## GEM-like protein 1 (FIP1), Arabidopsis thaliana [Q9SE96]

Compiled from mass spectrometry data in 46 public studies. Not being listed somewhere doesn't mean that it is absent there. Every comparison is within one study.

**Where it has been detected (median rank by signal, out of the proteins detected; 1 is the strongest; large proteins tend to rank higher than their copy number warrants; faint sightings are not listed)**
leaf trichomes | rank 240 of 940 (1 study)
dry seed | rank 670 of 2800 (1 study)
cultured cells | rank 1100 of 4700 (2 studies, 800 to 1400)
cell suspension culture | rank 1300 of 4800 (1 study)
seed | rank 740 of 1400 (3 studies, 170 to 820)
leaf epidermis (Arabidopsis thaliana with Fusarium graminearum) | rank 1400 of 3600 (1 study)
seedling | rank 1600 of 4500 (14 studies, middle half 1400 to 2100)
root | rank 1900 of 5700 (6 studies, 1200 to 2800)
leaf | rank 1500 of 3000 (7 studies, 1200 to 1700)
whole plant | rank 2000 of 4600 (5 studies, 920 to 2100)
leaf epidermis | rank 1800 of 3700 (1 study)
rosette | rank 2100 of 3800 (3 studies, 590 to 3000)
shoot | rank 2300 of 4400 (5 studies, 2000 to 2600)

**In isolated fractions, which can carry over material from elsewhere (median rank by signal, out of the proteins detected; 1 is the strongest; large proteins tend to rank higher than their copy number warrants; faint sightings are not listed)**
seed, monosomes | rank 1400 of 6300 (1 study)

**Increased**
seeds of Arabidopsis thaliana Col-0 | 72 h vs 48 h after imbibition | 2.6x (n=3)
seeds of Arabidopsis thaliana accession Cvi-0 vs seeds of Arabidopsis thaliana accession Col-0 | Cvi-0 vs Col-0, imbibed seeds, monosomal fraction | 2x (n=3)
seeds of Arabidopsis thaliana accession Cvi-0 vs seeds of Arabidopsis thaliana accession Col-0 | Cvi-0 vs Col-0, imbibed seeds, polysomal fraction | 3.5x (n=3)
Arabidopsis thaliana Col-0 plants | nitrogen starvation vs control with nitrogen | 1.6x (n=4)
Arabidopsis thaliana plants | nitrogen starvation vs control with nitrogen, in atg5 knockout | 2.3x (n=4)
Arabidopsis thaliana plants | nitrogen starvation vs control with nitrogen, in atg7 knockout | 2.2x (n=4)
Arabidopsis thaliana plants | nitrogen starvation vs control with nitrogen, in atg8 nine-gene mutant | 2.1x (n=4)

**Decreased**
seedlings of Arabidopsis thaliana Col-0 | 150 mM NaCl for 2 days vs untreated, in Col-0 | 1.9x (n=3)